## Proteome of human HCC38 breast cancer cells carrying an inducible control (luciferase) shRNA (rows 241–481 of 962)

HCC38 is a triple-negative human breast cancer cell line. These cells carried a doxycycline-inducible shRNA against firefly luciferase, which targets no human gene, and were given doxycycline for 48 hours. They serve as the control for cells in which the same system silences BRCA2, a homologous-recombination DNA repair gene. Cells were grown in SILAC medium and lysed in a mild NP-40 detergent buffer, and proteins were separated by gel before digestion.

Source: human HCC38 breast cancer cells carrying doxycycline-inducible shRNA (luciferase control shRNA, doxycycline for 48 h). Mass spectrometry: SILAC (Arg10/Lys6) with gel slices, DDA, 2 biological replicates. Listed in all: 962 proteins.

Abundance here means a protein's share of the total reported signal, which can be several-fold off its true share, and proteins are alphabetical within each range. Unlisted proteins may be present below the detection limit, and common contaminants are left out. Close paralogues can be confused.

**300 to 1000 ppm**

| gene name | protein name |
| --- | --- |
| AARS1 | Alanine--tRNA ligase, cytoplasmic |
| ACTR2 | Actin-related protein 2 |
| ACTR3 | Actin-related protein 3 |
| AKR1B1 | Aldo-keto reductase family 1 member B1 |
| ANXA3 | Annexin A3 |
| ATP1A1/ATP1A3 | Sodium/potassium-transporting ATPase subunit alpha-1 |
| ATP2A2 | Sarcoplasmic/endoplasmic reticulum calcium ATPase 2 |
| ATP5PO | ATP synthase peripheral stalk subunit OSCP, mitochondrial |
| CAPZA1 | F-actin-capping protein subunit alpha-1 |
| CBR1 | Carbonyl reductase [NADPH] 1 |
| CCDC47 | PAT complex subunit CCDC47 |
| CD44 | CD44 antigen |
| CLIC4 | Chloride intracellular channel protein 4 |
| COPA | Coatomer subunit alpha |
| CORO1C | Coronin-1C |
| CS | Citrate synthase, mitochondrial |
| CSE1L | Exportin-2 |
| DARS1 | Aspartate--tRNA ligase, cytoplasmic |
| DDOST | Dolichyl-diphosphooligosaccharide--protein glycosyltransferase 48 kDa subunit |
| EIF4G1 | Eukaryotic translation initiation factor 4 gamma 1 |
| FARSB | Phenylalanine--tRNA ligase beta subunit |
| FDPS | Farnesyl pyrophosphate synthase |
| FH | Fumarate hydratase, mitochondrial |
| FKBP1A | Peptidyl-prolyl cis-trans isomerase FKBP1A |
| GCN1 | Stalled ribosome sensor GCN1 |
| GNAI3/GNAT1/GNAI1/… | Guanine nucleotide-binding protein G(i) subunit alpha-3 |
| H1-4/H1-3 | Histone H1.4 |
| H2BC26/H2BC21/H2BC3/… | Histone H2B type 3-B |
| ITGB1 | Integrin beta-1 |
| KHDRBS1 | KH domain-containing, RNA-binding, signal transduction-associated protein 1 |
| LMAN1 | Protein ERGIC-53 |
| MAP4 | Microtubule-associated protein 4 |
| NPEPPS | Puromycin-sensitive aminopeptidase |
| PDCD6IP | Programmed cell death 6-interacting protein |
| PDIA6 | Protein disulfide-isomerase A6 |
| PEBP1 | Phosphatidylethanolamine-binding protein 1 |
| PSMA1 | Proteasome subunit alpha type-1 |
| PSMC1 | 26S proteasome regulatory subunit 4 |
| PSMC6 | 26S proteasome regulatory subunit 10B |
| PSMD1 | 26S proteasome non-ATPase regulatory subunit 1 |
| PSMD11 | 26S proteasome non-ATPase regulatory subunit 11 |
| PYGL | Glycogen phosphorylase, liver form |
| RARS1 | Arginine--tRNA ligase, cytoplasmic |
| RCC2 | Protein RCC2 |
| RPL11 | Large ribosomal subunit protein uL5 |
| RPL12 | Large ribosomal subunit protein uL11 |
| RPL13A | Large ribosomal subunit protein uL13 |
| RPL14 | Large ribosomal subunit protein eL14 |
| RPL22 | Large ribosomal subunit protein eL22 |
| RPL27 | Large ribosomal subunit protein eL27 |
| RPL27A | Large ribosomal subunit protein uL15 |
| RPS14 | Small ribosomal subunit protein uS11 |
| RPS20 | Small ribosomal subunit protein uS10 |
| RPS6 | Small ribosomal subunit protein eS6 |
| RPS9 | Small ribosomal subunit protein uS4 |
| S100A6 | Protein S100-A6 |
| SARS1 | Serine--tRNA ligase, cytoplasmic |
| SOD1 | Superoxide dismutase [Cu-Zn] |
| SRSF3 | Serine/arginine-rich splicing factor 3 |
| SRSF7 | Serine/arginine-rich splicing factor 7 |
| SSB | Lupus La protein |
| TNPO1 | Transportin-1 |
| TPM1 | Tropomyosin alpha-1 chain |
| TPR | Nucleoprotein TPR |
| TRAP1 | Heat shock protein 75 kDa, mitochondrial |
| TRIM28 | Transcription intermediary factor 1-beta |
| TUBA1B | Tubulin alpha-1B chain |
| USP14 | Ubiquitin carboxyl-terminal hydrolase 14 |

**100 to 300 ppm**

| gene name | protein |
| --- | --- |
| ACAT1 | Acetyl-CoA acetyltransferase, mitochondrial |
| ACAT2 | Acetyl-CoA acetyltransferase, cytosolic |
| AHCYL1/AHCYL2 | S-adenosylhomocysteine hydrolase-like protein 1 |
| AIFM1 | Apoptosis-inducing factor 1, mitochondrial |
| AK2 | Adenylate kinase 2, mitochondrial |
| ALDH7A1 | Alpha-aminoadipic semialdehyde dehydrogenase |
| ALDOC | Fructose-bisphosphate aldolase C |
| ANP32B | Acidic leucine-rich nuclear phosphoprotein 32 family member B |
| APRT | Adenine phosphoribosyltransferase |
| ARCN1 | Coatomer subunit delta |
| ARPC2 | Actin-related protein 2/3 complex subunit 2 |
| ARPC4 | Actin-related protein 2/3 complex subunit 4 |
| ATAD3A/ATAD3C | ATPase family AAA domain-containing protein 3A |
| ATP1B3 | Sodium/potassium-transporting ATPase subunit beta-3 |
| ATP5PB | ATP synthase peripheral stalk subunit b, mitochondrial |
| BSG | Basigin |
| CACYBP | Calcyclin-binding protein |
| CAD | Multifunctional protein CAD |
| CALD1 | Caldesmon |
| CALU | Calumenin |
| CCN1 | CCN family member 1 |
| CNN3 | Calponin-3 |
| COPB1 | Coatomer subunit beta |
| COPB2 | Coatomer subunit beta' |
| CSDE1 | Cold shock domain-containing protein E1 |
| CTPS1 | CTP synthase 1 |
| CUL4B | Cullin-4B |
| CYB5R3 | NADH-cytochrome b5 reductase 3 |
| CYCS | Cytochrome c |
| DBN1 | Drebrin |
| DDB1 | DNA damage-binding protein 1 |
| DDX21 | Nucleolar RNA helicase 2 |
| DDX3X/DDX3Y | ATP-dependent RNA helicase DDX3X |
| DSTN | Destrin |
| ECH1 | Delta(3,5)-Delta(2,4)-dienoyl-CoA isomerase, mitochondrial |
| EFTUD2 | 116 kDa U5 small nuclear ribonucleoprotein component |
| EIF2S1 | Eukaryotic translation initiation factor 2 subunit 1 |
| EIF2S3/EIF2S3B | Eukaryotic translation initiation factor 2 subunit 3 |
| EIF3A | Eukaryotic translation initiation factor 3 subunit A |
| EIF3C/EIF3CL | Eukaryotic translation initiation factor 3 subunit C |
| EIF4A2 | Eukaryotic initiation factor 4A-II |
| EIF4A3 | Eukaryotic initiation factor 4A-III |
| EIF4B | Eukaryotic translation initiation factor 4B |
| EIF4H | Eukaryotic translation initiation factor 4H |
| EIF6 | Eukaryotic translation initiation factor 6 |
| ENAH | Protein enabled homolog |
| EPB41L2 | Band 4.1-like protein 2 |
| ERP29 | Endoplasmic reticulum resident protein 29 |
| ETF1 | Eukaryotic peptide chain release factor subunit 1 |
| ETFB | Electron transfer flavoprotein subunit beta |
| FABP5 | Fatty acid-binding protein 5 |
| FARSA | Phenylalanine--tRNA ligase alpha subunit |
| FBL | rRNA 2'-O-methyltransferase fibrillarin |
| FKBP4 | Peptidyl-prolyl cis-trans isomerase FKBP4 |
| FLNC | Filamin-C |
| FSCN1 | Fascin |
| FUBP1 | Far upstream element-binding protein 1 |
| GDI1 | Rab GDP dissociation inhibitor alpha |
| GLO1 | Lactoylglutathione lyase |
| GMPS | GMP synthase [glutamine-hydrolyzing] |
| GSTO1 | Glutathione S-transferase omega-1 |
| HADHB | Trifunctional enzyme subunit beta, mitochondrial |
| HARS1 | Histidine--tRNA ligase, cytoplasmic |
| HDLBP | Vigilin |
| HNRNPAB | Heterogeneous nuclear ribonucleoprotein A/B |
| HNRNPF | Heterogeneous nuclear ribonucleoprotein F |
| HNRNPL | Heterogeneous nuclear ribonucleoprotein L |
| HPRT1 | Hypoxanthine-guanine phosphoribosyltransferase |
| HSD17B10 | 3-hydroxyacyl-CoA dehydrogenase type-2 |
| HSD17B4 | Peroxisomal multifunctional enzyme type 2 |
| HSP90AB2P | Putative heat shock protein HSP 90-beta 2 |
| HSPE1 | 10 kDa heat shock protein, mitochondrial |
| HSPH1 | Heat shock protein 105 kDa |
| ILF3 | Interleukin enhancer-binding factor 3 |
| IMPA1 | Inositol monophosphatase 1 |
| IPO5 | Importin-5 |
| ISG15 | Ubiquitin-like protein ISG15 |
| ITGA3 | Integrin alpha-3 |
| JUP | Junction plakoglobin |
| KHSRP | Far upstream element-binding protein 2 |
| KIF5B | Kinesin-1 heavy chain |
| LBR | Delta(14)-sterol reductase LBR |
| LRRC59 | Leucine-rich repeat-containing protein 59 |
| MAP1B | Microtubule-associated protein 1B |
| MAPK1 | Mitogen-activated protein kinase 1 |
| MATR3 | Matrin-3 |
| MTCH2 | Mitochondrial carrier homolog 2 |
| MYL12A/MYL12B | Myosin regulatory light chain 12A |
| NANS | N-acetylneuraminate-9-phosphate synthase |
| NCEH1 | Neutral cholesterol ester hydrolase 1 |
| NOP56 | Nucleolar protein 56 |
| NOP58 | Nucleolar protein 58 |
| NUDT5 | ADP-sugar pyrophosphatase |
| OTUB1 | Ubiquitin thioesterase OTUB1 |
| PA2G4 | Proliferation-associated protein 2G4 |
| PCBP2 | Poly(rC)-binding protein 2 |
| PCNA | Proliferating cell nuclear antigen |
| PDCD6 | Programmed cell death protein 6 |
| PFKP | ATP-dependent 6-phosphofructokinase, platelet type |
| PFN2 | Profilin-2 |
| PGRMC1 | Membrane-associated progesterone receptor component 1 |
| PHGDH | D-3-phosphoglycerate dehydrogenase |
| POFUT1 | GDP-fucose protein O-fucosyltransferase 1 |
| PPP1CA | Serine/threonine-protein phosphatase PP1-alpha catalytic subunit |
| PPP2R1A | Serine/threonine-protein phosphatase 2A 65 kDa regulatory subunit A alpha isoform |
| PRDX4 | Peroxiredoxin-4 |
| PRKAR1A | cAMP-dependent protein kinase type I-alpha regulatory subunit |
| PRPS1/PRPS1L1 | Ribose-phosphate pyrophosphokinase 1 |
| PSMA4 | Proteasome subunit alpha type-4 |
| PSMA5 | Proteasome subunit alpha type-5 |
| PSMB1 | Proteasome subunit beta type-1 |
| PSMC3 | 26S proteasome regulatory subunit 6A |
| PSMC5 | 26S proteasome regulatory subunit 8 |
| PSMD7 | 26S proteasome non-ATPase regulatory subunit 7 |
| QARS1 | Glutamine--tRNA ligase |
| RAB11A/RAB11B | Ras-related protein Rab-11A |
| RAB1B/RAB1C | Ras-related protein Rab-1B |
| RAB7A | Ras-related protein Rab-7a |
| RALY | RNA-binding protein Raly |
| RBBP4 | Histone-binding protein RBBP4 |
| RPL15 | Large ribosomal subunit protein eL15 |
| RPL17 | Large ribosomal subunit protein uL22 |
| RPL18A | Large ribosomal subunit protein eL20 |
| RPL19 | Large ribosomal subunit protein eL19 |
| RPL23 | Large ribosomal subunit protein uL14 |
| RPL24 | Large ribosomal subunit protein eL24 |
| RPL29 | Large ribosomal subunit protein eL29 |
| RPL35 | Large ribosomal subunit protein uL29 |
| RPL36 | Large ribosomal subunit protein eL36 |
| RPLP0/RPLP0P6 | Large ribosomal subunit protein uL10 |
| RPS10 | Small ribosomal subunit protein eS10 |
| RPS12 | Small ribosomal subunit protein eS12 |
| RPS16 | Small ribosomal subunit protein uS9 |
| RPS17 | Small ribosomal subunit protein eS17 |
| RPS7 | Small ribosomal subunit protein eS7 |
| RRBP1 | Ribosome-binding protein 1 |
| RSL1D1 | Ribosomal L1 domain-containing protein 1 |
| S100A10 | Protein S100-A10 |
| SBF1 | Myotubularin-related protein 5 |
| SCAMP2 | Secretory carrier-associated membrane protein 2 |
| SDHA | Succinate dehydrogenase [ubiquinone] flavoprotein subunit, mitochondrial |
| SEC31A | Protein transport protein Sec31A |
| SEPTIN9 | Septin-9 |
| SERPINB6 | Serpin B6 |
| SF3B3 | Splicing factor 3B subunit 3 |
| SLC16A1 | Monocarboxylate transporter 1 |
| SLC2A1 | Solute carrier family 2, facilitated glucose transporter member 1 |
| SNRPN/SNRPB | Small nuclear ribonucleoprotein-associated protein N |
| SRI | Sorcin |
| SRM | Spermidine synthase |
| SRSF1 | Serine/arginine-rich splicing factor 1 |
| SSR4 | Translocon-associated protein subunit delta |
| ST13P4/ST13/ST13P5 | Putative protein FAM10A4 |
| TARS1 | Threonine--tRNA ligase 1, cytoplasmic |
| TBCA | Tubulin-specific chaperone A |
| TMED10 | Transmembrane emp24 domain-containing protein 10 |
| TMED9 | Transmembrane emp24 domain-containing protein 9 |
| TMEM109 | Voltage-gated monoatomic cation channel TMEM109 |
| TPM2 | Tropomyosin beta chain |
| TPM3 | Tropomyosin alpha-3 chain |
| TPT1 | Translationally-controlled tumor protein |
| TRA2B | Transformer-2 protein homolog beta |
| TUBA4A | Tubulin alpha-4A chain |
| TUBB3 | Tubulin beta-3 chain |
| U2SURP | U2 snRNP-associated SURP motif-containing protein |
| UBE2N/UBE2NL | Ubiquitin-conjugating enzyme E2 N |
| UBE2V1 | Ubiquitin-conjugating enzyme E2 variant 1 |
| VAPB | Vesicle-associated membrane protein-associated protein B/C |
| WARS1 | Tryptophan--tRNA ligase, cytoplasmic |
| XPO1 | Exportin-1 |
| YARS1 | Tyrosine--tRNA ligase, cytoplasmic |
| YWHAH | 14-3-3 protein eta |
| YWHAQ | 14-3-3 protein theta |